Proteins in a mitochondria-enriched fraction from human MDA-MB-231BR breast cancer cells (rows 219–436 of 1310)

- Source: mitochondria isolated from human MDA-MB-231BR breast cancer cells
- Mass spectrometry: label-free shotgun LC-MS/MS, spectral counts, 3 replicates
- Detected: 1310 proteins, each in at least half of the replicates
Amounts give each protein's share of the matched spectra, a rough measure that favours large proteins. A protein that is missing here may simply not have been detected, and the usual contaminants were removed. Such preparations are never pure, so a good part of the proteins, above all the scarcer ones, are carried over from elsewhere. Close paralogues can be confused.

- HSPE1 (10 kDa heat shock protein, mitochondrial) [1100 ppm, usual location: mitochondrion]
- CTNND1 (Catenin delta-1) [1100 ppm, usual location: cell junction and adherens junction]
- TUBB4B (Tubulin beta-4B chain) [1000 ppm, usual location: cytoplasm and cytoskeleton]
- WFS1 (Wolframin) [1000 ppm, usual location: endoplasmic reticulum and cytoplasmic vesicle]
- IQGAP1 (Ras GTPase-activating-like protein IQGAP1) [1000 ppm, usual location: cell membrane and nucleus]
- ERBIN (Erbin) [1000 ppm, usual location: cell junction and hemidesmosome]
- TRMT10C (Mitochondrial ribonuclease P protein 1) [1000 ppm]
- GRSF1 (G-rich sequence factor 1) [1000 ppm, usual location: mitochondrion and cytoplasm]
- IGF2R (Cation-independent mannose-6-phosphate receptor) [1000 ppm, usual location: Golgi and endosome membrane]
- COX5B (Cytochrome c oxidase subunit 5B, mitochondrial) [1000 ppm, usual location: mitochondrion]
- SLC25A11 (Mitochondrial 2-oxoglutarate/malate carrier protein) [1000 ppm, usual location: mitochondrion]
- NDUFS3 (NADH dehydrogenase [ubiquinone] iron-sulfur protein 3, mitochondrial) [1000 ppm, usual location: mitochondrion]
- DDOST (Dolichyl-diphosphooligosaccharide--protein glycosyltransferase 48 kDa subunit) [970 ppm, usual location: endoplasmic reticulum]
- ME2 (NAD-dependent malic enzyme, mitochondrial) [970 ppm, usual location: mitochondrion]
- EMC1 (ER membrane protein complex subunit 1) [970 ppm, usual location: endoplasmic reticulum]
- FAF2 (FAS-associated factor 2) [970 ppm, usual location: cytoplasm and lipid droplet]
- APLP2 (Amyloid beta precursor like protein 2) [970 ppm, usual location: cell membrane and nucleus]
- CYB5R3 (NADH-cytochrome b5 reductase 3) [970 ppm, usual location: endoplasmic reticulum and mitochondrion]
- RPL4 (Large ribosomal subunit protein uL4) [970 ppm, usual location: cytoplasm]
- ETFA (Electron transfer flavoprotein subunit alpha, mitochondrial) [970 ppm, usual location: mitochondrion]
- TMX1 (Thioredoxin-related transmembrane protein 1) [970 ppm, usual location: endoplasmic reticulum and mitochondrion]
- SEC22B (Vesicle-trafficking protein SEC22b) [970 ppm, usual location: endoplasmic reticulum and Golgi]
- HNRNPAB (Heterogeneous nuclear ribonucleoprotein A/B) [970 ppm, usual location: nucleus and cytoplasm]
- ILF3 (Interleukin enhancer-binding factor 3) [970 ppm, usual location: nucleus and nucleolus]
- NCLN (BOS complex subunit NCLN) [970 ppm, usual location: endoplasmic reticulum]
- ALDH2 (Aldehyde dehydrogenase, mitochondrial) [970 ppm, usual location: mitochondrion]
- PDE12 (2',5'-phosphodiesterase 12) [970 ppm, usual location: mitochondrion]
- ECHS1 (Enoyl-CoA hydratase, mitochondrial) [970 ppm, usual location: mitochondrion]
- SLC25A13 (Calcium-binding mitochondrial carrier protein Aralar2) [970 ppm]
- IDH3B (Isocitrate dehydrogenase [NAD] subunit beta, mitochondrial) [970 ppm, usual location: mitochondrion]
- CTSD (Cathepsin D) [970 ppm, usual location: lysosome and melanosome]
- COLGALT1 (Procollagen galactosyltransferase 1) [970 ppm, usual location: endoplasmic reticulum]
- PLOD1 (Procollagen-lysine,2-oxoglutarate 5-dioxygenase 1) [970 ppm, usual location: rough endoplasmic reticulum membrane]
- SLC4A7 (Sodium bicarbonate cotransporter 3) [970 ppm, usual location: basolateral cell membrane and apical cell membrane]
- HNRNPC (Heterogeneous nuclear ribonucleoproteins C1/C2) [970 ppm, usual location: nucleus]
- LAMC1 (Laminin subunit gamma-1) [970 ppm, usual location: secreted and extracellular space]
- CCDC47 (PAT complex subunit CCDC47) [930 ppm, usual location: endoplasmic reticulum and rough endoplasmic reticulum membrane]
- TMED10 (Transmembrane emp24 domain-containing protein 10) [930 ppm, usual location: endoplasmic reticulum and Golgi]
- CAVIN1 (Caveolae-associated protein 1) [930 ppm, usual location: membrane and caveola]
- GDI2 (Rab GDP dissociation inhibitor beta) [930 ppm, usual location: cytoplasm and membrane]
- DHX30 (ATP-dependent RNA helicase DHX30) [920 ppm, usual location: cytoplasm and mitochondrion]
- TPD52L2 (Tumor protein D54) [920 ppm]
- SFXN3 (Sideroflexin-3) [920 ppm, usual location: mitochondrion]
- MYL12A (Myosin regulatory light chain 12A) [920 ppm]
- NDUFA9 (NADH dehydrogenase [ubiquinone] 1 alpha subcomplex subunit 9, mitochondrial) [920 ppm, usual location: mitochondrion]
- TPI1 (Triosephosphate isomerase) [920 ppm, usual location: cytoplasm]
- OCIAD2 (OCIA domain-containing protein 2) [920 ppm, usual location: endosome and mitochondrion]
- ACTR3 (Actin-related protein 3) [920 ppm, usual location: cytoplasm and cytoskeleton]
- AXL (Tyrosine-protein kinase receptor UFO) [920 ppm, usual location: cell membrane]
- ICAM1 (Intercellular adhesion molecule 1) [920 ppm, usual location: membrane]
- WDR1 (WD repeat-containing protein 1) [920 ppm, usual location: cytoplasm and cytoskeleton]
- EHD4 (EH domain-containing protein 4) [920 ppm, usual location: early endosome membrane and recycling endosome membrane]
- CSRP1 (Cysteine and glycine-rich protein 1) [920 ppm, usual location: nucleus]
- CAT (Catalase) [920 ppm, usual location: peroxisome]
- ABCD3 (ATP-binding cassette sub-family D member 3) [920 ppm, usual location: peroxisome]
- ASPH (Aspartyl/asparaginyl beta-hydroxylase) [920 ppm, usual location: endoplasmic reticulum and sarcoplasmic reticulum membrane]
- FLNB (Filamin-B) [920 ppm, usual location: cytoplasm and cell cortex]
- SPTLC2 (Serine palmitoyltransferase 2) [880 ppm, usual location: endoplasmic reticulum]
- VPS35 (Vacuolar protein sorting-associated protein 35) [880 ppm, usual location: cytoplasm and membrane]
- TMED7 (Transmembrane emp24 domain-containing protein 7) [880 ppm, usual location: endoplasmic reticulum and Golgi]
- NPC1 (NPC intracellular cholesterol transporter 1) [880 ppm, usual location: late endosome membrane and lysosome]
- SEC63 (Translocation protein SEC63 homolog) [880 ppm, usual location: endoplasmic reticulum]
- PEBP1 (Phosphatidylethanolamine-binding protein 1) [880 ppm, usual location: cytoplasm]
- CHCHD3 (MICOS complex subunit MIC19) [880 ppm, usual location: mitochondrion and cytoplasm]
- CYC1 (Cytochrome c1, heme protein, mitochondrial) [880 ppm, usual location: mitochondrion]
- PTK7 (Inactive tyrosine-protein kinase 7) [880 ppm, usual location: membrane and cell junction]
- PLS3 (Plastin-3) [880 ppm, usual location: cytoplasm]
- ILF2 (Interleukin enhancer-binding factor 2) [880 ppm, usual location: nucleus and nucleolus]
- HNRNPA1 (Heterogeneous nuclear ribonucleoprotein A1) [880 ppm, usual location: nucleus and cytoplasm]
- AIFM1 (Apoptosis-inducing factor 1, mitochondrial) [880 ppm, usual location: mitochondrion and cytoplasm]
- MRPS18B (Small ribosomal subunit protein mS40) [880 ppm, usual location: mitochondrion]
- GNB1 (Guanine nucleotide-binding protein G(I)/G(S)/G(T) subunit beta-1) [880 ppm]
- CCT2 (T-complex protein 1 subunit beta) [880 ppm, usual location: cytoplasm]
- SEC23A (Protein transport protein Sec23A) [880 ppm, usual location: cytoplasmic vesicle and copii-coated vesicle membrane]
- ABHD10 (Palmitoyl-protein thioesterase ABHD10, mitochondrial) [870 ppm, usual location: mitochondrion]
- RCN1 (Reticulocalbin-1) [870 ppm, usual location: endoplasmic reticulum]
- MAVS (Mitochondrial antiviral-signaling protein) [870 ppm, usual location: mitochondrion and peroxisome]
- YWHAZ (14-3-3 protein zeta/delta) [870 ppm, usual location: cytoplasm and melanosome]
- RFTN1 (Raftlin) [840 ppm, usual location: cell membrane and cytoplasm]
- PNPT1 (Polyribonucleotide nucleotidyltransferase 1, mitochondrial) [830 ppm, usual location: cytoplasm and mitochondrion]
- QSOX2 (Sulfhydryl oxidase 2) [830 ppm, usual location: membrane and secreted]
- PCK2 (Phosphoenolpyruvate carboxykinase [GTP], mitochondrial) [830 ppm, usual location: mitochondrion]
- CD59 (CD59 glycoprotein) [830 ppm, usual location: cell membrane and secreted]
- CLIC4 (Chloride intracellular channel protein 4) [830 ppm, usual location: cytoplasm and cytoskeleton]
- GALC (Galactocerebrosidase) [830 ppm, usual location: lysosome]
- LGALS1 (Galectin-1) [830 ppm, usual location: secreted and extracellular space]
- ALCAM (CD166 antigen) [830 ppm, usual location: cell membrane and cell projection]
- VARS1 (Valine--tRNA ligase) [830 ppm]
- IPO5 (Importin-5) [830 ppm, usual location: cytoplasm and nucleus]
- ACOT1 (Acyl-coenzyme A thioesterase 1) [830 ppm, usual location: cytoplasm and cytosol]
- PYCR1 (Pyrroline-5-carboxylate reductase 1, mitochondrial) [830 ppm, usual location: mitochondrion]
- RAB11B (Ras-related protein Rab-11B) [830 ppm, detected in 2 of 3, usual location: recycling endosome membrane and cytoplasmic vesicle]
- DIABLO (Diablo IAP-binding mitochondrial protein) [830 ppm, usual location: mitochondrion and cytoplasm]
- ATP2B1 (Plasma membrane calcium-transporting ATPase 1) [830 ppm, usual location: cell membrane and basolateral cell membrane]
- YBX1 (Y-box-binding protein 1) [830 ppm, usual location: cytoplasm and nucleus]
- TMX3 (Protein disulfide-isomerase TMX3) [830 ppm, usual location: endoplasmic reticulum]
- SUPT16H (FACT complex subunit SPT16) [830 ppm, usual location: nucleus and chromosome]
- GALNT2 (Polypeptide N-acetylgalactosaminyltransferase 2) [830 ppm, usual location: Golgi and secreted]
- CDC42 (Cell division control protein 42 homolog) [830 ppm, usual location: cell membrane and cytoplasm]
- PCYOX1 (Prenylcysteine oxidase 1) [830 ppm, usual location: lysosome]
- HK2 (Hexokinase-2) [830 ppm, usual location: mitochondrion and cytoplasm]
- AGPS (Alkyldihydroxyacetonephosphate synthase, peroxisomal) [830 ppm, usual location: peroxisome]
- TMEM30A (Cell cycle control protein 50A) [830 ppm, usual location: membrane and cell membrane]
- RAB5C (Ras-related protein Rab-5C) [830 ppm, usual location: cell membrane and early endosome membrane]
- AP2M1 (AP-2 complex subunit mu) [830 ppm, usual location: cell membrane and membrane]
- APEX1 (DNA repair nuclease/redox regulator APEX1) [830 ppm, usual location: nucleus and nucleolus]
- EPRS1 (Bifunctional glutamate/proline--tRNA ligase) [830 ppm, usual location: cytoplasm and cytosol]
- CHCHD6 (MICOS complex subunit MIC25) [790 ppm, usual location: mitochondrion]
- P3H1 (Prolyl 3-hydroxylase 1) [790 ppm, usual location: endoplasmic reticulum and secreted]
- PDHX (Pyruvate dehydrogenase protein X component, mitochondrial) [790 ppm, usual location: mitochondrion]
- SNAP23 (Synaptosomal-associated protein 23) [790 ppm, usual location: cell membrane and synapse]
- MLEC (Malectin) [790 ppm, usual location: endoplasmic reticulum]
- TGOLN2 (Trans-Golgi network integral membrane protein 2) [790 ppm, usual location: cell membrane and Golgi]
- KDELC2 (KDEL motif-containing protein 2) [790 ppm]
- FRMD6 (FERM domain-containing protein 6) [790 ppm, usual location: cytoplasm and cell membrane]
- CAP1 (Adenylyl cyclase-associated protein 1) [790 ppm, usual location: cell membrane]
- SEPTIN7 (Septin-7) [790 ppm, usual location: cytoplasm and chromosome]
- GNA13 (Guanine nucleotide-binding protein subunit alpha-13) [790 ppm, usual location: cell membrane and melanosome]
- GOLGA5 (Golgin subfamily A member 5) [780 ppm, usual location: Golgi]
- MRPS5 (Small ribosomal subunit protein uS5m) [780 ppm, usual location: mitochondrion]
- NCSTN (Nicastrin) [780 ppm, usual location: membrane and cytoplasmic vesicle membrane]
- TECR (Very-long-chain enoyl-CoA reductase) [780 ppm, usual location: endoplasmic reticulum]
- PRDX5 (Peroxiredoxin-5, mitochondrial) [780 ppm, usual location: mitochondrion and cytoplasm]
- NDUFS6 (NADH dehydrogenase [ubiquinone] iron-sulfur protein 6, mitochondrial) [780 ppm, usual location: mitochondrion]
- PDHB (Pyruvate dehydrogenase E1 component subunit beta, mitochondrial) [780 ppm, usual location: mitochondrion]
- RACK1 (Small ribosomal subunit protein RACK1) [780 ppm, usual location: cell membrane and cytoplasm]
- NDUFS2 (NADH dehydrogenase [ubiquinone] iron-sulfur protein 2, mitochondrial) [780 ppm, usual location: mitochondrion]
- LDLR (Low-density lipoprotein receptor) [780 ppm, usual location: cell membrane and membrane]
- VRK1 (Serine/threonine-protein kinase VRK1) [780 ppm, usual location: nucleus and cytoplasm]
- HSDL2 (Hydroxysteroid dehydrogenase-like protein 2) [780 ppm, usual location: peroxisome and mitochondrion]
- ATP5PD (ATP synthase peripheral stalk subunit d, mitochondrial) [780 ppm, usual location: mitochondrion]
- GNB4 (Guanine nucleotide-binding protein subunit beta-4) [740 ppm]
- ENDOD1 (Endonuclease domain-containing 1 protein) [740 ppm, usual location: secreted]
- ITGA3 (Integrin alpha-3) [740 ppm, usual location: cell membrane and cell projection]
- PRDX4 (Peroxiredoxin-4) [740 ppm, usual location: cytoplasm and endoplasmic reticulum]
- MT-CO2 (Cytochrome c oxidase subunit 2) [740 ppm, usual location: mitochondrion]
- NPLOC4 (Nuclear protein localization protein 4 homolog) [740 ppm, usual location: cytoplasm and cytosol]
- HNRNPA3 (Heterogeneous nuclear ribonucleoprotein A3) [740 ppm, usual location: nucleus]
- GNA11 (Guanine nucleotide-binding protein subunit alpha-11) [740 ppm, usual location: cell membrane and cytoplasm]
- PDP1 ([Pyruvate dehydrogenase [acetyl-transferring]]-phosphatase 1, mitochondrial) [740 ppm, usual location: mitochondrion]
- RPL9 (Large ribosomal subunit protein uL6) [740 ppm, usual location: cytoplasm]
- GOLGA4 (Golgin subfamily A member 4) [740 ppm, usual location: cytoplasm and Golgi]
- GARS1 (Glycine--tRNA ligase) [740 ppm, usual location: cytoplasm and cell projection]
- COMT (Catechol O-methyltransferase) [740 ppm, usual location: cytoplasm and cell membrane]
- TOMM40 (Mitochondrial import receptor subunit TOM40 homolog) [740 ppm, usual location: mitochondrion]
- KIAA0391 (Mitochondrial ribonuclease P protein 3) [740 ppm]
- TKT (Transketolase) [740 ppm]
- TM9SF4 (Transmembrane 9 superfamily member 4) [740 ppm, usual location: membrane and Golgi]
- PGRMC2 (Membrane-associated progesterone receptor component 2) [740 ppm, usual location: membrane and nucleus]
- CYR61 (Protein CYR61) [740 ppm]
- PDLIM5 (PDZ and LIM domain protein 5) [740 ppm, usual location: postsynaptic density and presynapse]
- DNM2 (Dynamin-2) [740 ppm, usual location: cytoplasm and cytoskeleton]
- GRN (Progranulin) [740 ppm, usual location: secreted and lysosome]
- SYNCRIP (Heterogeneous nuclear ribonucleoprotein Q) [740 ppm, usual location: cytoplasm and microsome]
- EIF4A1 (Eukaryotic initiation factor 4A-I) [740 ppm, usual location: cytoplasm and perinuclear region]
- CPOX (Oxygen-dependent coproporphyrinogen-III oxidase, mitochondrial) [730 ppm, usual location: mitochondrion]
- FKBP3 (Peptidyl-prolyl cis-trans isomerase FKBP3) [690 ppm, usual location: nucleus]
- PAWR (PRKC apoptosis WT1 regulator protein) [690 ppm, usual location: cytoplasm and nucleus]
- RPLP0 (Large ribosomal subunit protein uL10) [690 ppm, usual location: nucleus and cytoplasm]
- DDX39B (Spliceosome RNA helicase DDX39B) [690 ppm, usual location: nucleus and cytoplasm]
- SLC25A6 (ADP/ATP translocase 3) [690 ppm, usual location: mitochondrion and membrane]
- ACADM (Medium-chain specific acyl-CoA dehydrogenase, mitochondrial) [690 ppm, usual location: mitochondrion]
- CRIM1 (Cysteine-rich motor neuron 1 protein) [690 ppm, usual location: secreted and cell membrane]
- PITRM1 (Presequence protease, mitochondrial) [690 ppm, usual location: mitochondrion]
- FLOT1 (Flotillin-1) [690 ppm, usual location: cell membrane and endosome]
- DEK (Protein DEK) [690 ppm, usual location: nucleus]
- ACSL3 (Fatty acid CoA ligase Acsl3) [690 ppm, usual location: mitochondrion and peroxisome]
- ECE1 (Endothelin-converting enzyme 1) [690 ppm, usual location: cell membrane]
- ACTR2 (Actin-related protein 2) [690 ppm, usual location: cytoplasm and cytoskeleton]
- COX4I1 (Cytochrome c oxidase subunit 4 isoform 1, mitochondrial) [690 ppm, usual location: mitochondrion]
- AK3 (GTP:AMP phosphotransferase AK3, mitochondrial) [690 ppm, usual location: mitochondrion]
- GLB1 (Beta-galactosidase) [690 ppm, usual location: lysosome and cytoplasm]
- DARS1 (Aspartate--tRNA ligase, cytoplasmic) [690 ppm, usual location: cytoplasm and cytosol]
- RPS4X (Small ribosomal subunit protein eS4, X isoform) [690 ppm, usual location: cytoplasm and nucleus]
- COX5A (Cytochrome c oxidase subunit 5A, mitochondrial) [690 ppm, usual location: mitochondrion]
- ARF1 (ADP-ribosylation factor 1) [690 ppm, usual location: Golgi and synapse]
- IDH2 (Isocitrate dehydrogenase [NADP], mitochondrial) [690 ppm, usual location: mitochondrion]
- TPM4 (Tropomyosin alpha-4 chain) [690 ppm, usual location: cytoplasm and cytoskeleton]
- SOD2 (Superoxide dismutase [Mn], mitochondrial) [690 ppm, usual location: mitochondrion]
- NAPA (Alpha-soluble NSF attachment protein) [690 ppm, usual location: cell membrane]
- MTHFD1L (Monofunctional C1-tetrahydrofolate synthase, mitochondrial) [690 ppm, usual location: mitochondrion]
- ECH1 (Delta(3,5)-Delta(2,4)-dienoyl-CoA isomerase, mitochondrial) [690 ppm, usual location: mitochondrion and peroxisome]
- TRIP11 (Thyroid receptor-interacting protein 11) [690 ppm, usual location: Golgi and cytoplasm]
- ACAD9 (Complex I assembly factor ACAD9, mitochondrial) [690 ppm, usual location: mitochondrion]
- GCN1 (Stalled ribosome sensor GCN1) [690 ppm, usual location: cytoplasm]
- DECR1 (2,4-dienoyl-CoA reductase [(3E)-enoyl-CoA-producing], mitochondrial) [690 ppm, usual location: mitochondrion]
- ACAD8 (Isobutyryl-CoA dehydrogenase, mitochondrial) [690 ppm, usual location: mitochondrion]
- CCT4 (T-complex protein 1 subunit delta) [690 ppm, usual location: cytoplasm and melanosome]
- TIMM50 (Mitochondrial import inner membrane translocase subunit TIM50) [690 ppm, usual location: mitochondrion and nucleus]
- SUCLA2 (Succinate--CoA ligase [ADP-forming] subunit beta, mitochondrial) [650 ppm, usual location: mitochondrion]
- RPS8 (Small ribosomal subunit protein eS8) [650 ppm, usual location: cytoplasm and membrane]
- MIA3 (Melanoma inhibitory activity protein 3) [650 ppm]
- TM9SF3 (Transmembrane 9 superfamily member 3) [650 ppm, usual location: membrane]
- LRRC1 (Leucine-rich repeat-containing protein 1) [650 ppm, usual location: cytoplasm and membrane]
- SFPQ (Splicing factor, proline- and glutamine-rich) [650 ppm, usual location: nucleus and cytoplasm]
- HNRNPH1 (Heterogeneous nuclear ribonucleoprotein H) [650 ppm, usual location: nucleus and nucleoplasm]
- RAB34 (Ras-related protein Rab-34) [650 ppm, usual location: cytoplasm and Golgi]
- DNAJC9 (DnaJ homolog subfamily C member 9) [650 ppm, usual location: nucleus and cytoplasm]
- IARS1 (Isoleucine--tRNA ligase, cytoplasmic) [650 ppm, usual location: cytoplasm and cytosol]
- CSE1L (Exportin-2) [650 ppm, usual location: cytoplasm and nucleus]
- OCC1 (Overexpressed in colon carcinoma 1 protein) [650 ppm]
- YWHAQ (14-3-3 protein theta) [650 ppm, usual location: cytoplasm]
- MMP1 (Interstitial collagenase) [650 ppm, usual location: secreted and extracellular space]
- NIPSNAP3A (Protein NipSnap homolog 3A) [650 ppm, usual location: cytoplasm and cytosol]
- GLG1 (Golgi apparatus protein 1) [650 ppm, usual location: Golgi and cytoplasm]
- RARS1 (Arginine--tRNA ligase, cytoplasmic) [650 ppm, usual location: cytoplasm and cytosol]
- CDKAL1 (Threonylcarbamoyladenosine tRNA methylthiotransferase) [650 ppm, usual location: endoplasmic reticulum]
- FAM136A (Protein FAM136A) [650 ppm]
- ATP1B3 (Sodium/potassium-transporting ATPase subunit beta-3) [650 ppm, usual location: apical cell membrane and basolateral cell membrane]
- SUCLG1 (Succinate--CoA ligase [ADP/GDP-forming] subunit alpha, mitochondrial) [650 ppm, usual location: mitochondrion]
- STT3B (Dolichyl-diphosphooligosaccharide--protein glycosyltransferase subunit STT3B) [650 ppm, usual location: endoplasmic reticulum]
- ETFB (Electron transfer flavoprotein subunit beta) [640 ppm, usual location: mitochondrion]
- NOTCH2 (Neurogenic locus notch homolog protein 2) [640 ppm, usual location: cell membrane and nucleus]
- SSBP1 (Single-stranded DNA-binding protein, mitochondrial) [640 ppm, usual location: mitochondrion]
- PLOD3 (Multifunctional procollagen lysine hydroxylase and glycosyltransferase LH3) [640 ppm, usual location: rough endoplasmic reticulum and endoplasmic reticulum]
- NFS1 (Cysteine desulfurase) [640 ppm, usual location: mitochondrion and cytoplasm]
- RAP2B (Ras-related protein Rap-2b) [640 ppm, usual location: recycling endosome membrane]
- SLC1A5 (Neutral amino acid transporter B(0)) [640 ppm, usual location: cell membrane and melanosome]